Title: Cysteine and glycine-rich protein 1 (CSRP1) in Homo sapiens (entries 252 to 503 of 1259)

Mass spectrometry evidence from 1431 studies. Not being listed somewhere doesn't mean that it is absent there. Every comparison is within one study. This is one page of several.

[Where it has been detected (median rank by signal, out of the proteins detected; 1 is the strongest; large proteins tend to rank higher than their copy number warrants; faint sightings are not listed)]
iPSC-derived endothelial cells | #650 of 6700 (1 study)
IMR-90 cells | #690 of 7500 (1 study)
cerebellum | #490 of 3700 (5 studies, 270 to 670)
cerebellar cortex | #310 of 1500 (1 study)
TIG-3 cells | #660 of 6700 (1 study)
liver sinusoidal endothelial cells | #680 of 6800 (1 study)
breast | #390 of 2300 (6 studies, 150 to 1500)
brain microvascular endothelial cells | #580 of 4900 (5 studies, 230 to 920)
HBEC3-KT cells | #570 of 4600 (1 study)
lung fibroblasts on scaffold | #160 of 390 (1 study)
GAMG cells | #700 of 7000 (2 studies, 660 to 740)
vestibular schwannoma | #190 of 530 (1 study)
HT-29 cells | #710 of 7100 (6 studies, 490 to 1700)
Panc-1 cells | #630 of 5600 (8 studies, middle half 460 to 780)
amygdala | #350 of 1700 (1 study)
glioblastoma | #500 of 3400 (8 studies, middle half 300 to 860)
MCF10A cells | #500 of 3400 (11 studies, middle half 370 to 830)
mammary xenograft tumor (Homo sapiens with Mus musculus) | #780 of 8100 (1 study)
JSQ-3 cells | #500 of 3300 (1 study)
HFE145 cells | #430 of 2400 (1 study)
leukocytes | #260 of 880 (1 study)
NCI-H1568 cells | #740 of 7200 (1 study)
U2OS cells | #640 of 5200 (18 studies, middle half 490 to 870)
HK-2 cells (Homo sapiens with Severe acute respiratory syndrome coronavirus 2) | #580 of 4300 (1 study)
pancreatic stroma | #400 of 2000 (1 study)
MV4-11 cells | #710 of 6300 (6 studies, 240 to 1500)
lung adenocarcinoma cells | #670 of 5600 (3 studies, 510 to 1700)
HLE-B3 cells | #610 of 4600 (1 study)
1321N1 cells | #940 of 11000 (1 study)
chorionic villus | #240 of 680 (1 study)
hippocampal graft (Homo sapiens with Mus musculus) | #790 of 7600 (1 study)
NIH:OVCAR-3 cells | #640 of 4900 (1 study)
HPDE cells | #460 of 2500 (1 study)
LOUCY cells | #550 of 3600 (1 study)
transplanted colon organoids | #620 of 4700 (1 study)
Ewing sarcoma xenograft tumors (Homo sapiens with Mus musculus) | #680 of 5600 (1 study)
lentoid bodies | #860 of 8700 (1 study)
subcutaneous adipose tissue | #510 of 3100 (4 studies, 290 to 1100)
alveolar type 2 epithelial cells | #470 of 2600 (1 study)
MCF7-TR cells | #340 of 1300 (1 study)
skin-derived mast cells | #600 of 4100 (1 study)
Tig120 fibroblasts | #560 of 3500 (1 study)
pancreatic islets | #650 of 4700 (3 studies, 570 to 1300)
LN-229 cells | #420 of 2000 (2 studies, 380 to 470)
muscle-tendon tissue | #520 of 3000 (1 study)
hair shaft | #200 of 440 (2 studies, 190 to 210)
outer annulus fibrosus | #370 of 1500 (1 study)
HaCaT cells | #480 of 2500 (9 studies, middle half 440 to 880)
cancer-associated fibroblasts | #780 of 6700 (2 studies, 550 to 1000)
DKFZ-BT40 cells | #720 of 5600 (1 study)
ascending colon | #460 of 2300 (1 study)
temporal cortex | #670 of 4800 (2 studies, 540 to 790)
OKF6/TERT1 cells | #620 of 4100 (1 study)
dermal interstitial fluid | #350 of 1300 (1 study)
mammary epithelial and breast cancer cell lines | #640 of 4300 (1 study)
A549 cells (Homo sapiens with Simian adenovirus Y25 with Severe acute respiratory syndrome coronavirus 2) | #780 of 6400 (1 study)
HSB-2 cells | #560 of 3300 (1 study)
HFFF-TERT fibroblasts (Homo sapiens with Human betaherpesvirus 5) | #820 of 7000 (2 studies, 790 to 850)
prefrontal cortex | #400 of 1600 (3 studies, 240 to 1000)
MOLM-13 cells | #750 of 5800 (3 studies, 690 to 1800)
metastatic tumor | #450 of 2100 (1 study)
duodenum | #360 of 1300 (2 studies, 310 to 420)
NCI-H1975 cells | #740 of 5500 (2 studies, 620 to 870)
NCI-H838 cells | #560 of 3100 (1 study)
EA.hy926 cells | #900 of 7900 (2 studies, 880 to 910)
valve interstitial cells | #880 of 7600 (1 study)
amnion | #470 of 2100 (1 study)
urinary bladder | #400 of 1600 (1 study)
Huh7 cells | #820 of 6500 (14 studies, middle half 480 to 2500)
exocrine pancreas | #780 of 5800 (2 studies, 540 to 1000)
A549-ACE2 cells | #770 of 5700 (3 studies, 330 to 2100)
RPMI-8226 cells | #710 of 4900 (3 studies, 690 to 850)
WM-266-4 cells | #510 of 2500 (1 study)
LS174T cells | #710 of 4700 (2 studies, 650 to 770)
MCF-7 cells | #700 of 4600 (31 studies, middle half 500 to 880)
A549 cells (Homo sapiens with Human adenovirus C serotype 5) | #780 of 5600 (1 study)
SK-MEL-28 cells | #870 of 7000 (2 studies, 420 to 1300)
astrocytes (Homo sapiens with Severe acute respiratory syndrome coronavirus 2) | #780 of 5600 (1 study)
H226 cells | #590 of 3100 (1 study)
SNU-C5 cells (Homo sapiens with Escherichia coli) | #1000 of 9100 (1 study)
macrophages | #660 of 3900 (1 study)
ACHN cells | #620 of 3400 (1 study)
CD4+CCR6+ T cells | #750 of 5000 (1 study)
left atrial appendage | #500 of 2200 (1 study)
OECM-1 cells | #870 of 6700 (1 study)
leukemic stem/progenitor cells | #950 of 7800 (1 study)
KM12 cells | #880 of 6700 (1 study)
H4 neuroglioma cells | #630 of 3500 (1 study)
AGS cells | #790 of 5300 (3 studies, 680 to 1600)
SW48 cells | #640 of 3400 (1 study)
tonsil | #780 of 5000 (1 study)
SNU-C5 cells | #980 of 8000 (1 study)
oocytes | #480 of 1900 (1 study)
HGEK-16 gingival keratinocytes (Homo sapiens with Aggregatibacter actinomycetemcomitans) | #640 of 3300 (1 study)
H1944 cells | #570 of 2700 (1 study)
SKOV3-IP1 cells | #880 of 6300 (1 study)
1BR3-hTERT cells | #960 of 7400 (1 study)
QBI-293 cells | #930 of 7000 (1 study)
giant cell tumor of bone cells | #940 of 7000 (1 study)
bone marrow mesenchymal stem cells | #710 of 4000 (3 studies, 56 to 1700)
jejunal enteroids | #920 of 6700 (1 study)
THP-1 macrophages | #640 of 3200 (11 studies, middle half 530 to 820)
colon cancer cells | #880 of 6100 (1 study)
SCC61 cells | #650 of 3300 (1 study)
NP/inner annulus fibrosus | #360 of 990 (1 study)
Huh7 cells (Homo sapiens with Poliovirus) | #480 of 1800 (1 study)
iPSC-derived cardiac cells | #940 of 6800 (1 study)
H292 cells | #460 of 1700 (1 study)
mammary gland | #350 of 950 (1 study)
fibroblasts (Homo sapiens with human cytomegalovirus) | #930 of 6600 (1 study)
MFM223 and MDA-MB-231 cells | #960 of 6900 (1 study)
ACH-3P cells | #590 of 2600 (1 study)
intrahepatic cholangiocarcinoma cell lines | #600 of 2700 (1 study)
osteosarcoma cells | #980 of 7100 (1 study)
rectal cancer | #740 of 4000 (1 study)
U937 cells | #850 of 5400 (6 studies, 500 to 1100)
monocyte-derived macrophages | #820 of 5000 (8 studies, middle half 750 to 980)
tumor interstitial fluid | #430 of 1400 (2 studies, 220 to 650)
brown adipocytes | #650 of 3100 (1 study)
CCRF-CEM cells | #710 of 3600 (1 study)
A549-hACE2 cells (Homo sapiens with Severe acute respiratory syndrome coronavirus 2) | #960 of 6700 (1 study)
RPE1 cells | #730 of 3800 (4 studies, 570 to 1300)
glioma stem cells | #1100 of 8500 (2 studies, 990 to 1200)
Huh7 cells (Homo sapiens with Zika virus) | #500 of 1800 (1 study)
T2 cells | #810 of 4700 (1 study)
HFE cells | #480 of 1700 (1 study)
bone marrow | #740 of 3800 (2 studies, 640 to 830)
HMy2.C1R cells | #1100 of 7700 (1 study)
ABC-1 cells | #690 of 3300 (1 study)
HSMM-C3 cells | #770 of 4100 (1 study)
Caki-2 cells | #550 of 2100 (2 studies, 470 to 630)
gastric cancer cell lines | #1000 of 7500 (1 study)
limbal epithelial stem cells | #770 of 4100 (1 study)
SW480 and SW620 cells | #730 of 3700 (1 study)
breast tumor | #780 of 4100 (7 studies, 100 to 1700)
LN-18 cells | #580 of 2300 (1 study)
A1847 cells | #800 of 4400 (1 study)
PEER cells | #710 of 3400 (1 study)
right atrial appendage | #770 of 3900 (1 study)
tumor pericytes | #920 of 5600 (1 study)
HK-2 cells | #830 of 4600 (2 studies, 630 to 1000)
MDA-MB-231 cells | #790 of 4100 (40 studies, middle half 480 to 1200)
cultured cancer cells | #1100 of 8300 (1 study)
HGEK-16 gingival keratinocytes (Homo sapiens with Aggregatibacter aphrophilus) | #710 of 3300 (1 study)
alveoli | #460 of 1400 (1 study)
MOLT-16 cells | #720 of 3400 (1 study)
LS1034 cells | #1100 of 7900 (1 study)
MDA-MB-415 cells | #780 of 4000 (1 study)
epithelial cells | #660 of 2900 (1 study)
liver spheroids | #950 of 5900 (1 study)
HGEK-16 gingival keratinocytes | #690 of 3100 (1 study)
iPSC-derived astrocytes | #1000 of 6900 (3 studies, 60 to 3000)
neural retina | #350 of 810 (1 study)
iris | #660 of 2800 (1 study)
MO3.13 cells | #590 of 2200 (2 studies, 410 to 770)
pancreatic neuroendocrine neoplasm | #1000 of 7000 (1 study)
bronchial epithelial cells | #850 of 4600 (2 studies, 240 to 1500)
iPSC-derived midbrain dopaminergic neurons | #1000 of 6800 (2 studies, 480 to 1600)
SK-OV-3 cells | #790 of 3900 (5 studies, 290 to 1200)
786-O cells | #510 of 1600 (3 studies, 170 to 720)
VCaP cells | #1000 of 6300 (2 studies, 610 to 1400)
kidney tubulointerstitium | #1000 of 6800 (1 study)
Caki-1 cells | #670 of 2800 (2 studies, 500 to 840)
JHOC-5 cells | #1100 of 6900 (2 studies, 830 to 1300)
HCT-15 cells | #980 of 5900 (2 studies, 870 to 1100)
hematopoietic stem cells | #760 of 3500 (1 study)
A549-hACE2 cells | #1100 of 6700 (1 study)
cardiac microtissue | #740 of 3300 (1 study)
PNT1A cells | #940 of 5300 (1 study)
A375 cells | #970 of 5600 (14 studies, middle half 880 to 1300)
pancreatic stellate cells | #670 of 2600 (2 studies, 12 to 1300)
DLD-1 cells | #810 of 3800 (9 studies, middle half 590 to 940)
thyroid gland | #830 of 4000 (3 studies, 690 to 1300)
HGEK-16 gingival keratinocytes (Homo sapiens with Aggregatibacter aphrophilus with Aggregatibacter actinomycetemcomitans) | #760 of 3300 (1 study)
A431 cells | #1000 of 6200 (4 studies, 750 to 2300)
HepaRG cells | #620 of 2200 (2 studies, 520 to 720)
proximal colon | #520 of 1600 (1 study)
adrenal medulla | #650 of 2400 (1 study)
Hs 766T cells | #650 of 2400 (2 studies, 570 to 720)
adipose tissue mast cells | #720 of 3000 (1 study)
AMO-1 cells | #970 of 5300 (1 study)
peripheral blood mononuclear cells | #1000 of 5900 (5 studies, 260 to 2700)
enteroids | #1100 of 6300 (1 study)
HFFF-TERT fibroblasts (Homo sapiens with human cytomegalovirus) | #1000 of 5800 (1 study)
aortic smooth muscle cells | #980 of 5300 (1 study)
MEG-01 cells | #1200 of 7300 (2 studies, 270 to 2100)
IGROV1 cells | #990 of 5200 (1 study)
Ishikawa cells | #1000 of 5400 (2 studies, 610 to 1400)
HCA2 fibroblasts | #610 of 2000 (1 study)
OCI-AML3 cells | #910 of 4300 (3 studies, 780 to 1300)
NCM460 cells | #510 of 1300 (1 study)
distal colon | #550 of 1600 (1 study)
jejunal enterocytes | #1100 of 6200 (1 study)
OCI-AML2 cells | #1000 of 5200 (2 studies, 640 to 1400)
astrocytes (Homo sapiens with Human immunodeficiency virus 1 with Severe acute respiratory syndrome coronavirus 2) | #1000 of 5600 (1 study)
thyroid | #610 of 1900 (2 studies, 240 to 990)
liver | #960 of 4700 (20 studies, middle half 820 to 1300)
SiHa cells | #530 of 1400 (1 study)
primary hepatocytes | #990 of 4900 (3 studies, 810 to 1000)
BT-20 cells | #1100 of 6000 (2 studies, 970 to 1200)
mural thrombus | #590 of 1700 (1 study)
H441 cells | #1200 of 7600 (3 studies, 820 to 2100)
dermal microvascular endothelial cells | #1200 of 6700 (2 studies, 930 to 1400)
DU145 cells | #1100 of 6200 (2 studies, 1000 to 1200)
HFF-1 cells (Homo sapiens with Human betaherpesvirus 5) | #1000 of 5100 (1 study)
dental pulp | #420 of 870 (1 study)
AsPC-1 cells | #910 of 4000 (3 studies, 650 to 1000)
T-ALL cells | #1000 of 4800 (2 studies, 880 to 1100)
CD8+ T cell clones | #770 of 2800 (1 study)
thrombus | #610 of 1800 (2 studies, 540 to 680)
tubulointerstitium | #520 of 1300 (1 study)
PL45 cells | #720 of 2500 (1 study)
iPSC-derived microglia | #1000 of 4800 (4 studies, 870 to 1100)
Kasumi-1 cells | #980 of 4500 (3 studies, 780 to 1300)
MM.1S cells | #1100 of 5600 (8 studies, middle half 1100 to 1500)
kidney organoids | #920 of 3800 (2 studies, 860 to 970)
MDA-MB-468 cells | #1100 of 5600 (5 studies, 520 to 2100)
pericytes | #1200 of 6500 (1 study)
RD cells (Homo sapiens with Enterovirus A71) | #760 of 2600 (1 study)
KARPAS-45 cells | #860 of 3400 (1 study)
LNCaP cells | #1200 of 6000 (7 studies, 270 to 1700)
kidney tubules | #1100 of 5000 (1 study)
NUGC cells | #710 of 2200 (1 study)
pericytes (Homo sapiens with Severe acute respiratory syndrome coronavirus 2) | #1200 of 6500 (1 study)
CFPAC-1 cells | #700 of 2200 (2 studies, 440 to 960)
GSC456 glioblastoma stem cells | #1300 of 7000 (1 study)
epithelium overlying fibroblastic foci | #760 of 2500 (1 study)
SK-MEL-239 cells | #1000 of 4700 (1 study)
adipocytes | #840 of 3000 (1 study)
P12-ICHIKAWA cells | #880 of 3300 (1 study)
PC-3 cells | #1200 of 5800 (10 studies, middle half 1000 to 1700)
memory T cells | #1100 of 5500 (1 study)
trophoblast stem cells | #1100 of 5200 (2 studies, 580 to 1600)
KMS-34 cells | #1100 of 4700 (1 study)
bone marrow stromal stem cells | #940 of 3700 (1 study)
SET-2 cells | #1200 of 5900 (1 study)
blood plasma | #490 of 1000 (3 studies, 430 to 680)
monocytes | #840 of 2900 (4 studies, 530 to 1500)
patient-derived glioblastoma cells | #1000 of 4100 (1 study)
soleus muscle | #1100 of 4700 (2 studies, 860 to 1300)
SW480 cells | #1300 of 6500 (9 studies, middle half 850 to 2200)
monocyte-derived mature dendritic cells (Homo sapiens with Human alphaherpesvirus 1) | #980 of 3900 (1 study)
bone marrow plasma cells | #1100 of 4900 (2 studies, 1000 to 1200)
N/TERT keratinocytes | #1100 of 4700 (1 study)
HPAF-II cells | #980 of 3800 (2 studies, 750 to 1200)
terminal ileum | #620 of 1500 (1 study)
pleura | #1200 of 5500 (1 study)
meningioma | #650 of 1600 (2 studies, 560 to 740)
ERα-CALUX cells | #1100 of 4700 (1 study)
skeletal muscle myotubes | #950 of 3400 (2 studies, 870 to 1000)
left ventricle | #1200 of 5000 (5 studies, 480 to 1600)
pericytes (Homo sapiens with Human immunodeficiency virus 1 with Severe acute respiratory syndrome coronavirus 2) | #1300 of 6500 (1 study)